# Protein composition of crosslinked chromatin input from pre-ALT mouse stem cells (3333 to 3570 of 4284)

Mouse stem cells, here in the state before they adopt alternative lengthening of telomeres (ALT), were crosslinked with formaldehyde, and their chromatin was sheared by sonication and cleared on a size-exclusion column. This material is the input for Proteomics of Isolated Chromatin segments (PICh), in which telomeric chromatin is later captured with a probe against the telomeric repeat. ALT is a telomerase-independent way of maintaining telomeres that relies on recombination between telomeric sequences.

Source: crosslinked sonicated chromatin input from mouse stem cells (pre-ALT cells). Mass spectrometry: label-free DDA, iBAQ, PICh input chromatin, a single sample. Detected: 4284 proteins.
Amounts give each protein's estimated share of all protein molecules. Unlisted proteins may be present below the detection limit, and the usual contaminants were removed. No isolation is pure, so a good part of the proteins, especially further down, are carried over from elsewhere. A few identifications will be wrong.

| gene name | protein id | name | amount (ppm) | usual location |
| --- | --- | --- | --- | --- |
| Ndufaf2 | Q59J78 | NADH dehydrogenase [ubiquinone] 1 alpha subcomplex assembly factor 2 | 2.4 | mitochondrion |
| P4ha1 | Q60715 | Prolyl 4-hydroxylase subunit alpha-1 | 2.4 | endoplasmic reticulum |
| Ppil2 | Q9D787 | RING-type E3 ubiquitin-protein ligase PPIL2 | 2.4 | nucleus |
| Apeh | Q8R146 | Acylamino-acid-releasing enzyme | 2.4 | cytoplasm |
| Tmtc3 | Q8BRH0 | Protein O-mannosyl-transferase TMTC3 | 2.4 | membrane and endoplasmic reticulum |
| Ttll10 | A4Q9F3 | Protein polyglycylase TTLL10 | 2.4 | cytoplasm and cytoskeleton |
| Mon2 | Q80TL7 | Protein MON2 homolog | 2.4 | early endosome membrane |
| Kat14 | Q8CID0 | Cysteine-rich protein 2-binding protein | 2.4 | nucleus and cytoplasm |
| Golgb1 | E9PVZ8 | Golgin B1 | 2.4 |  |
| S100a11 | P50543 | Protein S100-A11 | 2.4 | cytoplasm and nucleus |
| rp9 | P97762 | Retinitis pigmentosa 9 protein homolog | 2.4 | nucleus |
| Pogz | Q8BZH4 | Pogo transposable element with ZNF domain | 2.4 | nucleus and chromosome |
| Mrgbp | Q9DAT2 | MRG/MORF4L-binding protein | 2.4 | nucleus |
| Apaf1 | O88879 | Apoptotic protease-activating factor 1 | 2.4 | cytoplasm |
| Ylpm1 | Q9R0I7 | YLP motif-containing protein 1 | 2.4 | nucleus |
| Ehmt2 | Q9Z148 | Histone-lysine N-methyltransferase EHMT2 | 2.4 | nucleus and chromosome |
| Glul | P15105 | Glutamine synthetase | 2.4 | cytoplasm and cytosol |
| Kin | Q8K339 | DNA/RNA-binding protein KIN17 | 2.4 | nucleus and cytoplasm |
| Helz | Q6DFV5 | Probable helicase with zinc finger domain | 2.4 | nucleus |
| Abcb7 | Q61102 | Iron-sulfur clusters transporter ABCB7, mitochondrial | 2.4 | mitochondrion |
| Wdr62 | Q3U3T8 | WD repeat-containing protein 62 | 2.4 | nucleus and cytoplasm |
| Acsl4 | Q9QUJ7 | Long-chain-fatty-acid--CoA ligase 4 | 2.4 | mitochondrion and peroxisome |
| Lmtk2 | Q3TYD6 | Serine/threonine-protein kinase LMTK2 | 2.4 | membrane |
| Lemd2 | Q6DVA0 | LEM domain-containing protein 2 | 2.4 | nucleus and cytoplasm |
| Kansl2 | Q8BQR4 | KAT8 regulatory NSL complex subunit 2 | 2.4 | nucleus and mitochondrion |
| Nudt4 | Q8R2U6 | Diphosphoinositol polyphosphate phosphohydrolase 2 | 2.4 | cytoplasm |
| Med24 | Q99K74 | Mediator of RNA polymerase II transcription subunit 24 | 2.4 | nucleus |
| Limk2 | O54785 | LIM domain kinase 2 | 2.4 | cytoplasm and cytoskeleton |
| Chm | Q9QXG2 | Rab proteins geranylgeranyltransferase component A 1 | 2.4 | cytoplasm and cytosol |
| Uap1 | Q91YN5 | UDP-N-acetylhexosamine pyrophosphorylase | 2.4 | cytoplasm and cytosol |
| Tmem165 | P52875 | Putative divalent cation/proton antiporter TMEM165 | 2.3 | Golgi |
| Nkrf | Q8BY02 | NF-kappa-B-repressing factor | 2.3 | nucleus and nucleolus |
| Hpca/Hpcal1 | P84075 | Neuron-specific calcium-binding protein hippocalcin | 2.3 | cytoplasm and cytosol |
| Fam111a | Q9D2L9 | Serine protease FAM111A | 2.3 | nucleus and chromosome |
| Map2k7 | Q8CE90 | Dual specificity mitogen-activated protein kinase kinase 7 | 2.3 | nucleus and cytoplasm |
| Gbp3/Gbp6/Gbp7 | Q61107 | Guanylate-binding protein 3 | 2.3 | cytoplasm and perinuclear region |
| Nfx1 | B1AY10 | Transcriptional repressor NF-X1 | 2.3 | nucleus |
| Atg2a | Q6P4T0 | Autophagy-related protein 2 homolog A | 2.3 | preautophagosomal structure membrane and lipid droplet |
| Jade3 | Q6IE82 | Protein Jade-3 | 2.3 |  |
| Prrc2b | Q7TPM1 | Protein PRRC2B | 2.3 |  |
| Cdk4 | P30285 | Cyclin-dependent kinase 4 | 2.3 | cytoplasm and nucleus |
| Tmem43 | Q9DBS1 | Transmembrane protein 43 | 2.3 | endoplasmic reticulum and nucleus |
| Sgo2a | Q7TSY8 | Shugoshin 2A | 2.3 | nucleus and chromosome |
| Snx16 | Q8C080 | Sorting nexin-16 | 2.3 | early endosome membrane and late endosome membrane |
| Hspg2 | Q05793 | Basement membrane-specific heparan sulfate proteoglycan core protein | 2.3 | secreted and extracellular space |
| Rps6ka3 | P18654 | Ribosomal protein S6 kinase alpha-3 | 2.3 | nucleus and cytoplasm |
| Rock1 | P70335 | Rho-associated protein kinase 1 | 2.3 | cytoplasm and cytoskeleton |
| Mindy1 | Q76LS9 | Ubiquitin carboxyl-terminal hydrolase MINDY-1 | 2.3 |  |
| Snx10 | Q9CWT3 | Sorting nexin-10 | 2.3 | cytoplasm and endosome membrane |
| Flad1 | Q8R123 | FAD synthase | 2.3 | cytoplasm |
| Kif1a | P33173 | Kinesin-like protein KIF1A | 2.2 | cytoplasm and cytoskeleton |
| Shq1 | Q7TMX5 | Protein SHQ1 homolog | 2.2 | cytoplasm and cytosol |
| Dgat1 | Q9Z2A7 | Diacylglycerol O-acyltransferase 1 | 2.2 | endoplasmic reticulum |
| Utp15 | Q8C7V3 | U3 small nucleolar RNA-associated protein 15 homolog | 2.2 | nucleus and nucleolus |
| Zfp809 | G3X9G7 | Zinc finger protein 809 | 2.2 | nucleus |
| Mcam | Q8R2Y2 | Cell surface glycoprotein MUC18 | 2.2 | membrane |
| Cttnbp2nl | Q99LJ0 | CTTNBP2 N-terminal-like protein | 2.2 | cell projection and lamellipodium |
| Cenpo | Q8K015 | Centromere protein O | 2.2 | nucleus and chromosome |
| Tead1/Tead3/Tead2 | P30051 | Transcriptional enhancer factor TEF-1 | 2.2 | nucleus |
| Cdc26 | Q99JP4 | Anaphase-promoting complex subunit CDC26 | 2.2 | nucleus |
| Cand2 | Q6ZQ73 | Cullin-associated NEDD8-dissociated protein 2 | 2.2 | nucleus |
| Mtcl1 | Q3UHU5 | Microtubule cross-linking factor 1 | 2.2 | lateral cell membrane and apical cell membrane |
| Elp4 | Q9ER73 | Elongator complex protein 4 | 2.2 | cytoplasm and nucleus |
| Focad | A2AKG8 | Focadhesin | 2.2 | cell junction and focal adhesion |
| FPPCON_ENSBTAP00000038253 | FPPCON_ENSBTAP00000038253 |  | 2.2 |  |
| Nnt | Q61941 | NAD(P) transhydrogenase, mitochondrial | 2.2 | mitochondrion |
| Ctnnbl1 | Q9CWL8 | Beta-catenin-like protein 1 | 2.2 | nucleus |
| Fkbp15 | Q6P9Q6 | FK506-binding protein 15 | 2.2 | cytoplasm and cell projection |
| Nop53 | Q8BK35 | Ribosome biogenesis protein NOP53 | 2.2 | nucleus and nucleolus |
| Cdca7 | Q9D0M2 | Cell division cycle-associated protein 7 | 2.2 | nucleus and cytoplasm |
| Yju2 | Q9D6J3 | Splicing factor YJU2 | 2.2 | nucleus |
| Mfge8 | P21956 | Lactadherin | 2.2 | membrane and secreted |
| Gm6871 | L7N248 | Predicted gene 6871 | 2.2 |  |
| Wbp4 | Q61048 | WW domain-binding protein 4 | 2.1 | nucleus |
| Sh2b2 | Q9JID9 | SH2B adapter protein 2 | 2.1 | cytoplasm and cell membrane |
| Tjp3 | Q9QXY1 | Tight junction protein ZO-3 | 2.1 | cell membrane and cell junction |
| Pbrm1 | Q8BSQ9 | Protein polybromo-1 | 2.1 | nucleus |
| Mvk | Q9R008 | Mevalonate kinase | 2.1 | cytoplasm and peroxisome |
| Capn2 | O08529 | Calpain-2 catalytic subunit | 2.1 | cytoplasm and cell membrane |
| Aggf1 | Q7TN31 | Angiogenic factor with G patch and FHA domains 1 | 2.1 | cytoplasm and secreted |
| Adam17 | Q9Z0F8 | Disintegrin and metalloproteinase domain-containing protein 17 | 2.1 | cell membrane and secreted |
| Uros | P51163 | Uroporphyrinogen-III synthase | 2.1 | cytoplasm and cytosol |
| Gm14399 | A2ARW8 | Predicted gene 14399 | 2.1 |  |
| Ivd | Q9JHI5 | Isovaleryl-CoA dehydrogenase, mitochondrial | 2.1 | mitochondrion |
| Fignl1 | Q8BPY9 | Fidgetin-like protein 1 | 2.1 | nucleus and cytoplasm |
| Etaa1 | Q5SVT3 | Ewing's tumor-associated antigen 1 homolog | 2.1 | nucleus |
| Polr1g | Q76KJ5 | DNA-directed RNA polymerase I subunit RPA34 | 2.1 | nucleus and nucleolus |
| Arfip2 | Q8K221 | Arfaptin-2 | 2.1 | Golgi |
| Pigt | Q8BXQ2 | GPI-anchor transamidase component PIGT | 2.1 | endoplasmic reticulum |
| Cenps | Q9D084 | Centromere protein S | 2.1 | nucleus and chromosome |
| Ppig | A2AR02 | Peptidyl-prolyl cis-trans isomerase G | 2.1 | nucleus |
| Col1a1 | P11087 | Collagen alpha-1(I) chain | 2.1 | secreted and extracellular space |
| Wwp2 | Q9DBH0 | NEDD4-like E3 ubiquitin-protein ligase WWP2 | 2.1 | nucleus |
| Lama1 | P19137 | Laminin subunit alpha-1 | 2.1 | secreted and extracellular space |
| Mecr | Q9DCS3 | Enoyl-[acyl-carrier-protein] reductase, mitochondrial | 2.1 | mitochondrion |
| Ecpas | Q6PDI5 | Proteasome adapter and scaffold protein ECM29 | 2.1 | endoplasmic reticulum and endosome |
| Rufy1 | Q8BIJ7 | RUN and FYVE domain-containing protein 1 | 2.1 | early endosome membrane |
| Scyl1 | Q9EQC5 | N-terminal kinase-like protein | 2.1 | cytoplasm and cytoskeleton |
| Gca | Q8VC88 | Grancalcin | 2 | cytoplasm and cytoplasmic granule membrane |
| Gk5 | Q8BX05 | Glycerol kinase 5 | 2 | cytoplasm |
| Usp36 | B1AQJ2 | Ubiquitin carboxyl-terminal hydrolase 36 | 2 | nucleus and nucleolus |
| Misp3 | A0A087WQ89 | MISP family member 3 | 2 |  |
| Snip1 | Q8BIZ6 | Smad nuclear-interacting protein 1 | 2 | nucleus |
| Rbm42 | Q91V81 | RNA-binding protein 42 | 2 | nucleus and cytoplasm |
| Resf1 | Q5DTW7 | Retroelement silencing factor 1 | 2 | nucleus |
| Top2b | Q64511 | DNA topoisomerase 2-beta | 2 | nucleus and nucleolus |
| Syf2 | Q9D198 | Pre-mRNA-splicing factor SYF2 | 2 | nucleus |
| Naa11 | Q3UX61 | N-alpha-acetyltransferase 11 | 2 | cytoplasm and nucleus |
| Dcun1d1 | Q9QZ73 | DCN1-like protein 1 | 2 | nucleus and cytoplasm |
| Banf1 | O54962 | Barrier-to-autointegration factor | 2 | nucleus and chromosome |
| Pgm2l1 | Q8CAA7 | Glucose 1,6-bisphosphate synthase | 2 | cytoplasm and cytosol |
| Mtmr3 | Q8K296 | Phosphatidylinositol-3,5-bisphosphate 3-phosphatase MTMR3 | 2 | cytoplasm and cytosol |
| Tarbp1 | E9Q368 | tRNA (guanosine(18)-2'-O)-methyltransferase TARBP1 | 2 |  |
| Parp9 | Q8CAS9 | Protein mono-ADP-ribosyltransferase PARP9 | 2 | cytoplasm and cytosol |
| Pls1 | Q3V0K9 | Plastin-1 | 2 | cytoplasm and cell projection |
| Slc12a7 | Q9WVL3 | Solute carrier family 12 member 7 | 2 | cell membrane |
| Gpatch1 | Q9DBM1 | G patch domain-containing protein 1 | 2 |  |
| Mto1 | Q923Z3 | 5-taurinomethyluridine-[tRNA] synthase subunit MTO1, mitochondrial | 2 | mitochondrion |
| Trappc11 | B2RXC1 | Trafficking protein particle complex subunit 11 | 2 | Golgi |
| Poldip2 | Q91VA6 | Polymerase delta-interacting protein 2 | 2 | mitochondrion and nucleus |
| Shroom2 | A2ALU4 | Protein Shroom2 | 2 | apical cell membrane and cell junction |
| Golga4 | Q91VW5 | Golgin subfamily A member 4 | 1.9 | cytoplasm and Golgi |
| Sumf2 | Q8BPG6 | Inactive C-alpha-formylglycine-generating enzyme 2 | 1.9 | endoplasmic reticulum |
| Kdm3b | Q6ZPY7 | Lysine-specific demethylase 3B | 1.9 | nucleus |
| Agap3 | Q8VHH5 | Arf-GAP with GTPase, ANK repeat and PH domain-containing protein 3 | 1.9 | cytoplasm |
| Klhl25 | Q8R2P1 | Kelch-like protein 25 | 1.9 |  |
| Cdk6 | Q64261 | Cyclin-dependent kinase 6 | 1.9 | cytoplasm and nucleus |
| Rprd2 | Q6NXI6 | Regulation of nuclear pre-mRNA domain-containing protein 2 | 1.9 |  |
| Zfx | P17012 | Zinc finger X-chromosomal protein | 1.9 | nucleus |
| Actr1a | P61164 | Alpha-centractin | 1.9 | cytoplasm and cytoskeleton |
| Washc4 | Q3UMB9 | WASH complex subunit 4 | 1.9 | early endosome |
| Nkap | Q9D0F4 | NF-kappa-B-activating protein | 1.9 | nucleus |
| Rad17 | Q6NXW6 | Cell cycle checkpoint protein RAD17 | 1.9 | nucleus and chromosome |
| Phf3 | B2RQG2 | PHD finger protein 3 | 1.9 |  |
| Dsg2 | O55111 | Desmoglein-2 | 1.9 | cell membrane and cell junction |
| Pepd | Q11136 | Xaa-Pro dipeptidase | 1.9 |  |
| Nadk | P58058 | NAD kinase | 1.9 |  |
| Scaf1 | Q5U4C3 | Splicing factor, arginine/serine-rich 19 | 1.9 | nucleus |
| Ogfod3 | Q9D136 | 2-oxoglutarate and iron-dependent oxygenase domain-containing protein 3 | 1.9 | membrane |
| Nuf2 | Q99P69 | Kinetochore protein Nuf2 | 1.9 | nucleus and chromosome |
| Clasrp | Q8CFC7 | CLK4-associating serine/arginine rich protein | 1.9 | nucleus and nucleoplasm |
| Adam10 | O35598 | Disintegrin and metalloproteinase domain-containing protein 10 | 1.9 | cell membrane and Golgi |
| Rnf214 | Q8BFU3 | RING finger protein 214 | 1.8 |  |
| Zfp825 | A0A1Y7VK00 | Zinc finger protein 825 | 1.8 |  |
| Sp2 | Q9D2H6 | Transcription factor Sp2 | 1.8 | nucleus |
| Serpinb9b | Q9DAV6 | R86 | 1.8 |  |
| Qrsl1 | Q9CZN8 | Glutamyl-tRNA(Gln) amidotransferase subunit A, mitochondrial | 1.8 | mitochondrion |
| Trit1 | Q80UN9 | tRNA dimethylallyltransferase | 1.8 | mitochondrion and cytoplasm |
| Ntmt1 | Q8R2U4 | N-terminal Xaa-Pro-Lys N-methyltransferase 1 | 1.8 | nucleus |
| Sfswap | Q3USH5 | Splicing factor, suppressor of white-apricot homolog | 1.8 | nucleus |
| Tnpo2 | Q99LG2 | Transportin-2 | 1.8 | cytoplasm and nucleus |
| Heatr6 | Q6P1G0 | HEAT repeat-containing protein 6 | 1.8 |  |
| Deptor | Q570Y9 | DEP domain-containing mTOR-interacting protein | 1.8 | lysosome |
| Pard3 | Q99NH2 | Partitioning defective 3 homolog | 1.8 | cytoplasm and endomembrane system |
| Gtf3c1 | Q8K284 | General transcription factor 3C polypeptide 1 | 1.8 | nucleus |
| Pkp4 | Q68FH0 | Plakophilin-4 | 1.8 | cell junction and desmosome |
| Ubac1 | Q8VDI7 | Ubiquitin-associated domain-containing protein 1 | 1.8 | cytoplasm |
| Vars2 | Q3U2A8 | Valine--tRNA ligase, mitochondrial | 1.8 | mitochondrion |
| Wiz | O88286 | Protein Wiz | 1.8 | nucleus |
| Cbx2 | P30658 | Chromobox protein homolog 2 | 1.8 | nucleus and chromosome |
| Pdzd4 | Q9QY39 | PDZ domain-containing protein 4 | 1.8 | cytoplasm and cell cortex |
| Dnttip1 | Q99LB0 | Deoxynucleotidyltransferase terminal-interacting protein 1 | 1.8 | nucleus |
| Mmtag2 | Q99LX5 | Multiple myeloma tumor-associated protein 2 homolog | 1.8 |  |
| Taf1c | Q6PDZ2 | TATA box-binding protein-associated factor RNA polymerase I subunit C | 1.8 | nucleus and nucleolus |
| Aim2 | Q91VJ1 | Interferon-inducible protein AIM2 | 1.8 | cytoplasm and inflammasome |
| Cenpq | Q9CPQ5 | Centromere protein Q | 1.8 | nucleus and chromosome |
| Utp25 | Q8BTT6 | U3 small nucleolar RNA-associated protein 25 homolog | 1.8 | nucleus and nucleolus |
| Fam118a | Q91YN1 | Protein FAM118A | 1.8 | membrane |
| Fam136a | Q9CR98 | Protein FAM136A | 1.8 |  |
| Kiaa2013 | Q91X21 | Uncharacterized protein KIAA2013 | 1.8 | membrane |
| Ubox5 | Q925F4 | RING finger protein 37 | 1.8 | nucleus |
| Ptprf | A2A8L5 | Receptor-type tyrosine-protein phosphatase F | 1.8 | membrane |
| Trir | Q9D735 | Telomerase RNA component interacting RNase | 1.8 |  |
| Epb41l1 | Q9Z2H5 | Band 4.1-like protein 1 | 1.8 | cytoplasm and cytoskeleton |
| Peli1/Peli3 | Q8C669 | E3 ubiquitin-protein ligase pellino homolog 1 | 1.8 | chromosome |
| Pdlim5 | Q8CI51 | PDZ and LIM domain protein 5 | 1.8 | postsynaptic density and presynapse |
| Smarcal1 | Q8BJL0 | SWI/SNF-related matrix-associated actin-dependent regulator of chromatin subfamily A-like protein 1 | 1.7 | nucleus |
| Tnk1 | Q99ML2 | Non-receptor tyrosine-protein kinase TNK1 | 1.7 | membrane and cytoplasm |
| Myo10 | F8VQB6 | Unconventional myosin-X | 1.7 | cytoplasm and cytosol |
| Ccnd3 | P30282 | G1/S-specific cyclin-D3 | 1.7 | nucleus and cytoplasm |
| Prmt7 | Q922X9 | Protein arginine N-methyltransferase 7 | 1.7 | cytoplasm and cytosol |
| Zranb2 | Q9R020 | Zinc finger Ran-binding domain-containing protein 2 | 1.7 | nucleus |
| Wdr4 | Q9EP82 | tRNA (guanine-N(7)-)-methyltransferase non-catalytic subunit WDR4 | 1.7 | nucleus and chromosome |
| Zglp1 | Q1WG82 | GATA-type zinc finger protein 1 | 1.7 | nucleus |
| Mtif2 | Q91YJ5 | Translation initiation factor IF-2, mitochondrial | 1.7 | mitochondrion |
| Fam118b | Q8C569 | Protein FAM118B | 1.7 | nucleus and cajal body |
| Bud23 | Q9CY21 | 18S rRNA (guanine-N(7))-methyltransferase | 1.7 | nucleus and nucleoplasm |
| Hltf | Q6PCN7 | Helicase-like transcription factor | 1.7 | cytoplasm and nucleus |
| Brd7 | O88665 | Bromodomain-containing protein 7 | 1.7 | nucleus and chromosome |
| Rpap1 | Q80TE0 | RNA polymerase II-associated protein 1 | 1.7 | nucleus |
| Prr12 | E9PYL2 | Proline-rich protein 12 | 1.7 | nucleus and postsynaptic density |
| Dppa4 | Q8CCG4 | Developmental pluripotency-associated protein 4 | 1.7 | nucleus |
| Mepce | Q8K3A9 | 7SK snRNA methylphosphate capping enzyme | 1.7 | nucleus |
| Hsf2 | P38533 | Heat shock factor protein 2 | 1.7 | cytoplasm and nucleus |
| Atxn1l | P0C7T6 | Ataxin-1-like | 1.7 | nucleus and cell projection |
| Ndor1 | A2AI05 | NADPH-dependent diflavin oxidoreductase 1 | 1.7 | cytoplasm and perinuclear region |
| Smtn | Q921U8 | Smoothelin | 1.7 | cytoplasm and cytoskeleton |
| Med16 | Q6PGF3 | Mediator of RNA polymerase II transcription subunit 16 | 1.7 | nucleus |
| Rhot2 | Q8JZN7 | Mitochondrial Rho GTPase 2 | 1.7 | mitochondrion |
| Bub1 | O08901 | Mitotic checkpoint serine/threonine-protein kinase BUB1 | 1.7 | nucleus and chromosome |
| Rad54b | Q6PFE3 | DNA repair and recombination protein RAD54B | 1.7 | nucleus |
| Scaf4 | Q7TSH6 | SR-related and CTD-associated factor 4 | 1.7 | nucleus |
| Polr2d | Q9D7M8 | DNA-directed RNA polymerase II subunit RPB4 | 1.7 | nucleus |
| N4bp2l2 | Q8JZS6 | NEDD4-binding protein 2-like 2 | 1.7 |  |
| Pakap | O54931 | PALM2-AKAP2 fusion protein | 1.7 | apical cell membrane |
| Znhit2 | Q9QY66 | Zinc finger HIT domain-containing protein 2 | 1.7 |  |
| Yju2b | Q9D516 | Probable splicing factor YJU2B | 1.7 | nucleus |
| Rsf1 | E9PWW9 | Remodeling and spacing factor 1 | 1.7 |  |
| Gpx7 | Q99LJ6 | Glutathione peroxidase 7 | 1.7 | secreted |
| Btbd1 | P58544 | BTB/POZ domain-containing protein 1 | 1.7 | cytoplasm |
| Arhgap35 | Q91YM2 | Rho GTPase-activating protein 35 | 1.7 | cytoplasm and cytoskeleton |
| Mettl3 | Q8C3P7 | N(6)-adenosine-methyltransferase catalytic subunit METTL3 | 1.7 | nucleus and cytoplasm |
| Sinhcaf | Q8C8M1 | SIN3-HDAC complex-associated factor | 1.6 | nucleus |
| Mtr | A6H5Y3 | Methionine synthase | 1.6 | cytoplasm |
| Blm | O88700 | RecQ-like DNA helicase BLM | 1.6 | nucleus |
| Nsmce1 | Q9D720 | Non-structural maintenance of chromosomes element 1 homolog | 1.6 | nucleus and chromosome |
| Cep85 | Q8BMK0 | Centrosomal protein of 85 kDa | 1.6 | cytoplasm and cytoskeleton |
| Washc2 | Q6PGL7 | WASH complex subunit 2 | 1.6 | early endosome membrane and cell membrane |
| Arl14ep | Q8BIX3 | ARL14 effector protein | 1.6 | cytoplasm |
| Ak1 | Q9R0Y5 | Adenylate kinase isoenzyme 1 | 1.6 | cytoplasm |
| Gm10778 | A0A087WNP5 | Predicted gene 10778 | 1.6 |  |
| Zmynd8 | A2A484 | Zinc finger, MYND-type containing 8 | 1.6 |  |
| Terf2 | O35144 | Telomeric repeat-binding factor 2 | 1.6 | nucleus and chromosome |
| Nedd4l | Q8CFI0 | E3 ubiquitin-protein ligase NEDD4-like | 1.6 | cytoplasm and Golgi |
| Recql | Q9Z129 | ATP-dependent DNA helicase Q1 | 1.6 | nucleus |
| Nfrkb | Q6PIJ4 | Nuclear factor related to kappa-B-binding protein | 1.6 | nucleus |
| Pdcd2 | P46718 | Programmed cell death protein 2 | 1.6 | nucleus |
| Nhlrc2 | Q8BZW8 | NHL repeat-containing protein 2 | 1.6 | cytoplasm and cytosol |
| Nup210 | Q9QY81 | Nuclear pore membrane glycoprotein 210 | 1.6 | nucleus and nuclear pore complex |
| Tada2b | D3YW26 | Transcriptional adaptor 2B | 1.6 |  |
| Zfand1 | Q8BFR6 | AN1-type zinc finger protein 1 | 1.6 | cytoplasm and stress granule |
| Phrf1 | A6H619 | PHD and RING finger domain-containing protein 1 | 1.6 |  |
| Rbbp8 | Q80YR6 | DNA endonuclease RBBP8 | 1.6 | nucleus and chromosome |
| Gtf2h3 | Q8VD76 | General transcription factor IIH subunit 3 | 1.6 | nucleus |
| Usp24 | B1AY13 | Ubiquitin carboxyl-terminal hydrolase 24 | 1.6 |  |
| Nav2 | E9Q842 |  | 1.6 |  |
| Pms1 | Q8K119 | PMS1 homolog 1, mismatch repair system component | 1.6 |  |
| Atad5 | Q4QY64 | ATPase family AAA domain-containing protein 5 | 1.6 | nucleus |